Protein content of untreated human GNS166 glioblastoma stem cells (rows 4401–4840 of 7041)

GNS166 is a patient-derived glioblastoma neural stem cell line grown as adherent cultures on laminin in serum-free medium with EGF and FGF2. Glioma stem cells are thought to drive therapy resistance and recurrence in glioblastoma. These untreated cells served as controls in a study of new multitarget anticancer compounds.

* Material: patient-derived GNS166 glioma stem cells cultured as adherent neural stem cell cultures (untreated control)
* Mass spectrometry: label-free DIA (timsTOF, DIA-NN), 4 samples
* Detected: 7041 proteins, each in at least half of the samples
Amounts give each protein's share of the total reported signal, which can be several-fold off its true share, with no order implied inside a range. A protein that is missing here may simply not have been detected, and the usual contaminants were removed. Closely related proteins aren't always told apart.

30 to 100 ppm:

| Gene | Name |
| --- | --- |
| ABHD4 | (Lyso)-N-acylphosphatidylethanolamine lipase |
| ADARB1 | Double-stranded RNA-specific editase 1 |
| AGPAT2 | 1-acyl-sn-glycerol-3-phosphate acyltransferase beta |
| ALG10/ALG10B | Dol-P-Glc:Glc(2)Man(9)GlcNAc(2)-PP-Dol alpha-1,2-glucosyltransferase |
| ANKMY2 | Ankyrin repeat and MYND domain-containing protein 2 |
| AP3M2 | AP-3 complex subunit mu-2 |
| AP5S1 | AP-5 complex subunit sigma-1 |
| ARHGEF28 | Rho guanine nucleotide exchange factor 28 |
| ARSL | Arylsulfatase L |
| AS3MT | Arsenite methyltransferase |
| ATF7IP | Activating transcription factor 7-interacting protein 1 |
| ATG5 | Autophagy protein 5 |
| ATP13A1 | Endoplasmic reticulum transmembrane helix translocase |
| ATPAF2 | ATP synthase mitochondrial F1 complex assembly factor 2 |
| BCHE | Cholinesterase |
| BIN3 | Bridging integrator 3 |
| BRCC3 | Lys-63-specific deubiquitinase BRCC36 |
| BSCL2 | Seipin |
| C1orf52 | UPF0690 protein C1orf52 |
| CCN1 | CCN family member 1 |
| CCNL1 | Cyclin-L1 |
| CDCA7L | Cell division cycle-associated 7-like protein |
| CENPE | Centromere-associated protein E |
| CHD2 | Chromodomain-helicase-DNA-binding protein 2 |
| CLCN7 | H(+)/Cl(-) exchange transporter 7 |
| CNPY4 | Protein canopy homolog 4 |
| COX15 | Heme A synthase COX15 |
| DCAF13 | DDB1- and CUL4-associated factor 13 |
| DDI2 | Protein DDI1 homolog 2 |
| DNPH1 | 5-hydroxymethyl-dUMP N-hydrolase |
| DOLK | Dolichol kinase |
| DPF2 | Zinc finger protein ubi-d4 |
| DTNA | Dystrobrevin alpha |
| EDRF1 | Erythroid differentiation-related factor 1 |
| ESCO2 | N-acetyltransferase ESCO2 |
| FBXO30 | F-box only protein 30 |
| FBXO5 | F-box only protein 5 |
| FOXO3 | Forkhead box protein O3 |
| GDAP1 | Ganglioside-induced differentiation-associated protein 1 |
| GDPD1 | Lysophospholipase D GDPD1 |
| GRN | Progranulin |
| HIRA | Protein HIRA |
| INPP5F | Phosphatidylinositide phosphatase SAC2 |
| INPP5K | Inositol polyphosphate 5-phosphatase K |
| IRS2 | Insulin receptor substrate 2 |
| JADE2 | E3 ubiquitin-protein ligase Jade-2 |
| JPT2 | Jupiter microtubule associated homolog 2 |
| KIAA1191 | Putative monooxygenase p33MONOX |
| KIF21A | Kinesin-like protein KIF21A |
| KTI12 | Protein KTI12 homolog |
| LMAN2L | VIP36-like protein |
| LRIG1 | Leucine-rich repeats and immunoglobulin-like domains protein 1 |
| LRRC1 | Leucine-rich repeat-containing protein 1 |
| LRRC8C | Volume-regulated anion channel subunit LRRC8C |
| MAP3K5 | Mitogen-activated protein kinase kinase kinase 5 |
| MAP3K6 | Mitogen-activated protein kinase kinase kinase 6 |
| MARCHF6 | E3 ubiquitin-protein ligase MARCHF6 |
| MIA3 | Transport and Golgi organization protein 1 homolog |
| MICAL2 | [F-actin]-monooxygenase MICAL2 |
| MICU1 | Calcium uptake protein 1, mitochondrial |
| MT-ND5 | NADH-ubiquinone oxidoreductase chain 5 |
| MTARC2 | Mitochondrial amidoxime reducing component 2 |
| MTM1 | Myotubularin |
| MYORG | Myogenesis-regulating glycosidase |
| NAPRT | Nicotinate phosphoribosyltransferase |
| NCAPH2 | Condensin-2 complex subunit H2 |
| PANX1 | Pannexin-1 |
| PCF11 | Pre-mRNA cleavage complex 2 protein Pcf11 |
| PLEKHS1 | Pleckstrin homology domain-containing family S member 1 |
| POLR2G | DNA-directed RNA polymerase II subunit RPB7 |
| PPP3CC | Serine/threonine-protein phosphatase 2B catalytic subunit gamma isoform |
| PPP6R2 | Serine/threonine-protein phosphatase 6 regulatory subunit 2 |
| PTPRG | Receptor-type tyrosine-protein phosphatase gamma |
| RALGAPA1 | Ral GTPase-activating protein subunit alpha-1 |
| RNASEH2A | Ribonuclease H2 subunit A |
| RPUSD4 | Pseudouridylate synthase RPUSD4, mitochondrial |
| RTL8C | Retrotransposon Gag-like protein 8C |
| SAP18 | Histone deacetylase complex subunit SAP18 |
| SAP30 | Histone deacetylase complex subunit SAP30 |
| SCAF1 | Splicing factor, arginine/serine-rich 19 |
| SCAF8 | SR-related and CTD-associated factor 8 |
| SCRN2 | Secernin-2 |
| SERINC1 | Serine incorporator 1 |
| SERINC3 | Serine incorporator 3 |
| SH3RF1 | E3 ubiquitin-protein ligase SH3RF1 |
| SIRT5 | NAD-dependent protein deacylase sirtuin-5, mitochondrial |
| SLC4A2 | Anion exchange protein 2 |
| SNTA1 | Alpha-1-syntrophin |
| SNTB1 | Beta-1-syntrophin |
| SPAG1 | Sperm-associated antigen 1 |
| SPAST | Spastin |
| SRBD1 | S1 RNA-binding domain-containing protein 1 |
| SREK1 | Splicing regulatory glutamine/lysine-rich protein 1 |
| SRR | Serine racemase |
| SVIL | Supervillin |
| TAF9 | Transcription initiation factor TFIID subunit 9 |
| TAOK3 | Serine/threonine-protein kinase TAO3 |
| TBC1D7 | TBC1 domain family member 7 |
| THOC6 | THO complex subunit 6 |
| TMED8 | Protein TMED8 |
| TMEM164 | Transmembrane protein 164 |
| TMEM165 | Putative divalent cation/proton antiporter TMEM165 |
| TMEM9B | Transmembrane protein 9B |
| TRIM4 | E3 ubiquitin-protein ligase TRIM4 |
| UBE3B | Ubiquitin-protein ligase E3B |
| WASF2 | Actin-binding protein WASF2 |
| ZCCHC4 | rRNA N(6)-adenosine-methyltransferase ZCCHC4 |
| ZGPAT | Zinc finger CCCH-type with G patch domain-containing protein |
| ZNF292 | Zinc finger protein 292 |
| ZNHIT2 | Zinc finger HIT domain-containing protein 2 |
| ZZEF1 | Zinc finger ZZ-type and EF-hand domain-containing protein 1 |

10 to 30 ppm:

| Gene | Protein |
| --- | --- |
| ABAT | 4-aminobutyrate aminotransferase, mitochondrial |
| ABRAXAS2 | BRISC complex subunit Abraxas 2 |
| ACSF2 | Medium-chain acyl-CoA ligase ACSF2, mitochondrial |
| ACSF3 | Malonate--CoA ligase ACSF3, mitochondrial |
| ACTR8 | Actin-related protein 8 |
| ADAM15 | Disintegrin and metalloproteinase domain-containing protein 15 |
| AGGF1 | Angiogenic factor with G patch and FHA domains 1 |
| AGO1 | Protein argonaute-1 |
| AKAP11 | A-kinase anchor protein 11 |
| AKAP12 | A-kinase anchor protein 12 |
| AMMECR1 | Nuclear protein AMMECR1 |
| ARHGEF11 | Rho guanine nucleotide exchange factor 11 |
| ARID1B | AT-rich interactive domain-containing protein 1B |
| ASAP1 | Arf-GAP with SH3 domain, ANK repeat and PH domain-containing protein 1 |
| ASB6 | Ankyrin repeat and SOCS box protein 6 |
| ATAT1 | Alpha-tubulin N-acetyltransferase 1 |
| ATG101 | Autophagy-related protein 101 |
| ATG12 | Ubiquitin-like protein ATG12 |
| ATG13 | Autophagy-related protein 13 |
| ATP5MJ | ATP synthase F(0) complex subunit j, mitochondrial |
| ATP5PF | ATP synthase peripheral stalk subunit F6, mitochondrial |
| ATRN | Attractin |
| BAG5 | BAG family molecular chaperone regulator 5 |
| BAIAP2L1 | BAR/IMD domain-containing adapter protein 2-like 1 |
| BCAS2 | Pre-mRNA-splicing factor SPF27 |
| BCKDHB | 2-oxoisovalerate dehydrogenase subunit beta, mitochondrial |
| BLTP2 | Bridge-like lipid transfer protein family member 2 |
| BOD1L1 | Biorientation of chromosomes in cell division protein 1-like 1 |
| BST1 | ADP-ribosyl cyclase/cyclic ADP-ribose hydrolase 2 |
| CA2 | Carbonic anhydrase 2 |
| CANT1 | Soluble calcium-activated nucleotidase 1 |
| CAPS | Calcyphosin |
| CARMIL1 | F-actin-uncapping protein LRRC16A |
| CASP2 | Caspase-2 |
| CCDC51 | Mitochondrial potassium channel |
| CCNH | Cyclin-H |
| CDCA2 | Cell division cycle-associated protein 2 |
| CDKN3 | Cyclin-dependent kinase inhibitor 3 |
| CDYL | Chromodomain Y-like protein |
| CELF2 | CUGBP Elav-like family member 2 |
| CENPM | Centromere protein M |
| CEP43 | Centrosomal protein 43 |
| CFDP1 | Craniofacial development protein 1 |
| CHD6 | Chromodomain-helicase-DNA-binding protein 6 |
| CHMP1A | Charged multivesicular body protein 1a |
| CHPF2 | Chondroitin sulfate glucuronyltransferase |
| CLPTM1L | Lipid scramblase CLPTM1L |
| COG3 | Conserved oligomeric Golgi complex subunit 3 |
| COG6 | Conserved oligomeric Golgi complex subunit 6 |
| COMMD3 | COMM domain-containing protein 3 |
| COPZ2 | Coatomer subunit zeta-2 |
| COQ10A | Coenzyme Q-binding protein COQ10 homolog A, mitochondrial |
| COX11 | Cytochrome c oxidase assembly protein COX11, mitochondrial |
| COX14 | Cytochrome c oxidase assembly protein COX14 |
| CRK | Adapter molecule crk |
| CTDNEP1 | CTD nuclear envelope phosphatase 1 |
| CUEDC1 | CUE domain-containing protein 1 |
| CUL5 | Cullin-5 |
| CUL7 | Cullin-7 |
| CUSTOS | Protein CUSTOS |
| CWC22 | Pre-mRNA-splicing factor CWC22 homolog |
| DCAF11 | DDB1- and CUL4-associated factor 11 |
| DCLK1 | Serine/threonine-protein kinase DCLK1 |
| DCP1A | mRNA-decapping enzyme 1A |
| DCP1B | mRNA-decapping enzyme 1B |
| DDX59 | Probable ATP-dependent RNA helicase DDX59 |
| DECR2 | Peroxisomal 2,4-dienoyl-CoA reductase [(3E)-enoyl-CoA-producing] |
| DENND5A | DENN domain-containing protein 5A |
| DFFB | DNA fragmentation factor subunit beta |
| DGAT1 | Diacylglycerol O-acyltransferase 1 |
| DIP2A | Disco-interacting protein 2 homolog A |
| DMAC2 | Distal membrane-arm assembly complex protein 2 |
| DNAJC17 | DnaJ homolog subfamily C member 17 |
| DNASE2 | Deoxyribonuclease-2-alpha |
| DPAGT1 | UDP-N-acetylglucosamine--dolichyl-phosphate N-acetylglucosaminephosphotransferase |
| DPH7 | Diphthine methyltransferase |
| DPP8 | Dipeptidyl peptidase 8 |
| DUSP23 | Dual specificity protein phosphatase 23 |
| DYNC2H1 | Cytoplasmic dynein 2 heavy chain 1 |
| EDC3 | Enhancer of mRNA-decapping protein 3 |
| EFEMP1 | EGF-containing fibulin-like extracellular matrix protein 1 |
| EFNB2 | Ephrin-B2 |
| EML3 | Echinoderm microtubule-associated protein-like 3 |
| EPHB4 | Ephrin type-B receptor 4 |
| ERBB2 | Receptor tyrosine-protein kinase erbB-2 |
| ERMP1 | Endoplasmic reticulum metallopeptidase 1 |
| FAM193A | Protein FAM193A |
| FAM234A | Protein FAM234A |
| FAT1 | Protocadherin Fat 1 |
| FBLN1 | Fibulin-1 |
| FBXL20 | F-box/LRR-repeat protein 20 |
| FBXO22 | F-box only protein 22 |
| FBXW11 | F-box/WD repeat-containing protein 11 |
| FBXW2 | F-box/WD repeat-containing protein 2 |
| FIGNL1 | Fidgetin-like protein 1 |
| FNBP4 | Formin-binding protein 4 |
| FNDC3B | Fibronectin type III domain-containing protein 3B |
| FXN | Frataxin, mitochondrial |
| GABARAPL1 | Gamma-aminobutyric acid receptor-associated protein-like 1 |
| GCA | Grancalcin |
| GGA2 | ADP-ribosylation factor-binding protein GGA2 |
| GM2A | Ganglioside GM2 activator |
| GOLM1 | Golgi membrane protein 1 |
| GOLPH3L | Golgi phosphoprotein 3-like |
| GPALPP1 | GPALPP motifs-containing protein 1 |
| GPATCH11 | G patch domain-containing protein 11 |
| GPS2 | G protein pathway suppressor 2 |
| GPSM1 | G-protein-signaling modulator 1 |
| GRAMD2B | GRAM domain-containing protein 2B |
| GTF2H3 | General transcription factor IIH subunit 3 |
| H1-0 | Histone H1.0 |
| HCFC2 | Host cell factor 2 |
| HDDC2 | 5'-deoxynucleotidase HDDC2 |
| HEATR6 | HEAT repeat-containing protein 6 |
| HERC3 | Probable E3 ubiquitin-protein ligase HERC3 |
| HIF1AN | Hypoxia-inducible factor 1-alpha inhibitor |
| HMGN1 | Non-histone chromosomal protein HMG-14 |
| IFI30 | Gamma-interferon-inducible lysosomal thiol reductase |
| IFIT1 | Antiviral innate immune response effector IFIT1 |
| IFT74 | Intraflagellar transport protein 74 homolog |
| INO80C | INO80 complex subunit C |
| INTS2 | Integrator complex subunit 2 |
| IP6K1 | Inositol hexakisphosphate kinase 1 |
| ISY1 | Pre-mRNA-splicing factor ISY1 homolog |
| ITPR1 | Inositol 1,4,5-trisphosphate-gated calcium channel ITPR1 |
| ITSN2 | Intersectin-2 |
| KBTBD6 | Kelch repeat and BTB domain-containing protein 6 |
| KDM4A | Lysine-specific demethylase 4A |
| KEAP1 | Kelch-like ECH-associated protein 1 |
| KIAA0319L | Dyslexia-associated protein KIAA0319-like protein |
| KIAA1671 | Uncharacterized protein KIAA1671 |
| KIF15 | Kinesin-like protein KIF15 |
| KLHL42 | Kelch-like protein 42 |
| KNSTRN | Small kinetochore-associated protein |
| KRI1 | Protein KRI1 homolog |
| LIN54 | Protein lin-54 homolog |
| LMCD1 | LIM and cysteine-rich domains protein 1 |
| LPGAT1 | Acyl-CoA:lysophosphatidylglycerol acyltransferase 1 |
| LRSAM1 | E3 ubiquitin-protein ligase LRSAM1 |
| LYRM7 | Complex III assembly factor LYRM7 |
| M6PR | Cation-dependent mannose-6-phosphate receptor |
| MADD | MAP kinase-activating death domain protein |
| MAU2 | MAU2 chromatid cohesion factor homolog |
| MBNL2 | Muscleblind-like protein 2 |
| MCC | Colorectal mutant cancer protein |
| ME3 | NADP-dependent malic enzyme, mitochondrial |
| MED4 | Mediator of RNA polymerase II transcription subunit 4 |
| MFF | Mitochondrial fission factor |
| MFGE8 | Lactadherin |
| MIB1 | E3 ubiquitin-protein ligase MIB1 |
| MICALL2 | MICAL-like protein 2 |
| MIER1 | Mesoderm induction early response protein 1 |
| MIS12 | Protein MIS12 homolog |
| MIX23 | Protein MIX23 |
| MORC2 | ATPase MORC2 |
| MPI | Mannose-6-phosphate isomerase |
| MPP2 | MAGUK p55 subfamily member 2 |
| MRFAP1 | MORF4 family-associated protein 1 |
| MRPL10 | Large ribosomal subunit protein uL10m |
| MRPL57 | Large ribosomal subunit protein mL63 |
| MRPS33 | Small ribosomal subunit protein mS33 |
| MTF2 | Metal-response element-binding transcription factor 2 |
| MTFMT | Methionyl-tRNA formyltransferase, mitochondrial |
| MTFR1L | Mitochondrial fission regulator 1-like |
| MTRF1L | Peptide chain release factor 1-like, mitochondrial |
| MYO9B | Unconventional myosin-IXb |
| NAGA | Alpha-N-acetylgalactosaminidase |
| NCBP2 | Nuclear cap-binding protein subunit 2 |
| NCOR2 | Nuclear receptor corepressor 2 |
| NDRG2 | Protein NDRG2 |
| NDUFA5 | NADH dehydrogenase [ubiquinone] 1 alpha subcomplex subunit 5 |
| NFIX | Nuclear factor 1 X-type |
| NFKB1 | Nuclear factor NF-kappa-B p105 subunit |
| NHERF2 | Na(+)/H(+) exchange regulatory cofactor NHE-RF2 |
| NLRX1 | NLR family member X1 |
| NME7 | Nucleoside diphosphate kinase homolog 7 |
| NOA1 | Nitric oxide-associated protein 1 |
| NOTCH2 | Neurogenic locus notch homolog protein 2 |
| NOVA2 | RNA-binding protein Nova-2 |
| NPC2 | NPC intracellular cholesterol transporter 2 |
| NPM3 | Nucleoplasmin-3 |
| NR2F6 | Nuclear receptor subfamily 2 group F member 6 |
| NSUN4 | 5-cytosine rRNA methyltransferase NSUN4 |
| NUCB1 | Nucleobindin-1 |
| NUDT11 | Diphosphoinositol polyphosphate phosphohydrolase 3-beta |
| NUMB | Protein numb homolog |
| ORC6 | Origin recognition complex subunit 6 |
| OSBPL10 | Oxysterol-binding protein-related protein 10 |
| PDE4DIP | Myomegalin |
| PDK1 | [Pyruvate dehydrogenase (acetyl-transferring)] kinase isozyme 1, mitochondrial |
| PEAK1 | Inactive tyrosine-protein kinase PEAK1 |
| PEX1 | Peroxisomal ATPase PEX1 |
| PEX10 | Peroxisome biogenesis factor 10 |
| PEX3 | Peroxisomal biogenesis factor 3 |
| PIGG | GPI ethanolamine phosphate transferase 2, catalytic subunit |
| PLBD2 | Putative phospholipase B-like 2 |
| PLCH1 | 1-phosphatidylinositol 4,5-bisphosphate phosphodiesterase eta-1 |
| PLXNA3 | Plexin-A3 |
| PMS1 | PMS1 protein homolog 1 |
| POGK | Pogo transposable element with KRAB domain |
| POGLUT2 | Protein O-glucosyltransferase 2 |
| POLG2 | DNA polymerase subunit gamma-2 |
| POP7 | Ribonuclease P protein subunit p20 |
| PPOX | Protoporphyrinogen oxidase |
| PPP6R1 | Serine/threonine-protein phosphatase 6 regulatory subunit 1 |
| PRKAB2 | 5'-AMP-activated protein kinase subunit beta-2 |
| PRKRIP1 | PRKR-interacting protein 1 |
| PRSS12 | Neurotrypsin |
| PSEN1 | Presenilin-1 |
| PSTPIP2 | Proline-serine-threonine phosphatase-interacting protein 2 |
| PTCD2 | Pentatricopeptide repeat-containing protein 2, mitochondrial |
| QTRT2 | Queuine tRNA-ribosyltransferase accessory subunit 2 |
| RAB27A | Ras-related protein Rab-27A |
| RAB27B | Ras-related protein Rab-27B |
| RAB33B | Ras-related protein Rab-33B |
| RAB4B | Ras-related protein Rab-4B |
| RABGAP1L | Rab GTPase-activating protein 1-like |
| RABGGTB | Geranylgeranyl transferase type-2 subunit beta |
| RAD23A | UV excision repair protein RAD23 homolog A |
| RALBP1 | RalA-binding protein 1 |
| RAVER2 | Ribonucleoprotein PTB-binding 2 |
| RBBP6 | E3 ubiquitin-protein ligase RBBP6 |
| RBM15B | Putative RNA-binding protein 15B |
| RBSN | Rabenosyn-5 |
| RC3H1 | Roquin-1 |
| REXO2 | Oligoribonuclease, mitochondrial |
| RIOK2 | Serine/threonine-protein kinase RIO2 |
| RIPK2 | Receptor-interacting serine/threonine-protein kinase 2 |
| RPF1 | Ribosome production factor 1 |
| RPP14 | Ribonuclease P protein subunit p14 |
| RPS6KB1 | Ribosomal protein S6 kinase beta-1 |
| RPUSD3 | Mitochondrial mRNA pseudouridine synthase RPUSD3 |
| RRM2B | Ribonucleoside-diphosphate reductase subunit M2 B |
| RRP36 | Ribosomal RNA processing protein 36 homolog |
| RWDD4 | RWD domain-containing protein 4 |
| SCAI | Protein SCAI |
| SELENOS | Selenoprotein S |
| SENP7 | Sentrin-specific protease 7 |
| SETDB1 | Histone-lysine N-methyltransferase SETDB1 |
| SETX | Probable helicase senataxin |
| SFXN5 | Sideroflexin-5 |
| SGPP1 | Sphingosine-1-phosphate phosphatase 1 |
| SHKBP1 | SH3KBP1-binding protein 1 |
| SIGMAR1 | Sigma non-opioid intracellular receptor 1 |
| SIN3B | Paired amphipathic helix protein Sin3b |
| SIRT3 | NAD-dependent protein deacetylase sirtuin-3, mitochondrial |
| SLC25A46 | Mitochondrial outer membrane protein SLC25A46 |
| SLC26A2 | Sulfate transporter |
| SLC2A6 | Solute carrier family 2, facilitated glucose transporter member 6 |
| SLC30A6 | Zinc transporter 6 |
| SLC5A3 | Sodium/myo-inositol cotransporter |
| SLC7A5 | Large neutral amino acids transporter small subunit 1 |
| SMURF2 | E3 ubiquitin-protein ligase SMURF2 |
| SNAP29 | Synaptosomal-associated protein 29 |
| SNX14 | Sorting nexin-14 |
| SNX7 | Sorting nexin-7 |
| SNX8 | Sorting nexin-8 |
| SORBS3 | Vinexin |
| SOWAHC | Ankyrin repeat domain-containing protein SOWAHC |
| SRPK2 | SRSF protein kinase 2 |
| STARD7 | StAR-related lipid transfer protein 7, mitochondrial |
| STAT2 | Signal transducer and activator of transcription 2 |
| STIM2 | Stromal interaction molecule 2 |
| STRADA | STE20-related kinase adapter protein alpha |
| STX6 | Syntaxin-6 |
| SYNC | Syncoilin |
| SYNJ1 | Synaptojanin-1 |
| TAF2 | Transcription initiation factor TFIID subunit 2 |
| TANGO6 | Transport and Golgi organization protein 6 homolog |
| TBC1D10A | TBC1 domain family member 10A |
| TBCC | Tubulin-specific chaperone C |
| TCP11L1 | T-complex protein 11-like protein 1 |
| TDRKH | Tudor and KH domain-containing protein |
| TEAD3 | Transcriptional enhancer factor TEF-5 |
| TERF2 | Telomeric repeat-binding factor 2 |
| TIGAR | Fructose-2,6-bisphosphatase TIGAR |
| TIMM13 | Mitochondrial import inner membrane translocase subunit Tim13 |
| TIMP3 | Metalloproteinase inhibitor 3 |
| TIPIN | TIMELESS-interacting protein |
| TJAP1 | Tight junction-associated protein 1 |
| TKFC | Triokinase/FMN cyclase |
| TLE4 | Transducin-like enhancer protein 4 |
| TM2D3 | TM2 domain-containing protein 3 |
| TMEM104 | Transmembrane protein 104 |
| TMEM106B | Transmembrane protein 106B |
| TMEM128 | Transmembrane protein 128 |
| TMEM259 | Membralin |
| TMUB1 | Transmembrane and ubiquitin-like domain-containing protein 1 |
| TNRC6B | Trinucleotide repeat-containing gene 6B protein |
| TOP3B | DNA topoisomerase 3-beta-1 |
| TPST1 | Protein-tyrosine sulfotransferase 1 |
| TRIM14 | Tripartite motif-containing protein 14 |
| TRIM5 | Tripartite motif-containing protein 5 |
| TRIT1 | tRNA dimethylallyltransferase |
| TRMU | Mitochondrial tRNA-specific 2-thiouridylase 1 |
| TSC22D1 | TSC22 domain family protein 1 |
| TTC28 | Tetratricopeptide repeat protein 28 |
| TTL | Tubulin--tyrosine ligase |
| TUT7 | Terminal uridylyltransferase 7 |
| TXLNG | Gamma-taxilin |
| UBR3 | E3 ubiquitin-protein ligase UBR3 |
| UBXN6 | UBX domain-containing protein 6 |
| UIMC1 | BRCA1-A complex subunit RAP80 |
| ULK1 | Serine/threonine-protein kinase ULK1 |
| UNC13B | Protein unc-13 homolog B |
| UPRT | Uracil phosphoribosyltransferase homolog |
| UQCRH | Cytochrome b-c1 complex subunit 6, mitochondrial |
| USP30 | Ubiquitin carboxyl-terminal hydrolase 30 |
| USP36 | Ubiquitin carboxyl-terminal hydrolase 36 |
| VAMP5 | Vesicle-associated membrane protein 5 |
| VPS28 | Vacuolar protein sorting-associated protein 28 homolog |
| VPS37A | Vacuolar protein sorting-associated protein 37A |
| VRK2 | Serine/threonine-protein kinase VRK2 |
| VRK3 | Serine/threonine-protein kinase VRK3 |
| VTI1B | Vesicle transport through interaction with t-SNAREs homolog 1B |
| WDR24 | GATOR2 complex protein WDR24 |
| WDR26 | WD repeat-containing protein 26 |
| WDR70 | WD repeat-containing protein 70 |
| WDTC1 | WD and tetratricopeptide repeats protein 1 |
| WWP1 | NEDD4-like E3 ubiquitin-protein ligase WWP1 |
| XIAP | E3 ubiquitin-protein ligase XIAP |
| XRCC4 | DNA repair protein XRCC4 |
| YAP1 | Transcriptional coactivator YAP1 |
| YY1 | Transcriptional repressor protein YY1 |
| ZFAND5 | AN1-type zinc finger protein 5 |
| ZNF217 | Zinc finger protein 217 |
| ZNF598 | E3 ubiquitin-protein ligase ZNF598 |
| ZNHIT3 | Zinc finger HIT domain-containing protein 3 |
| ZUP1 | Zinc finger-containing ubiquitin peptidase 1 |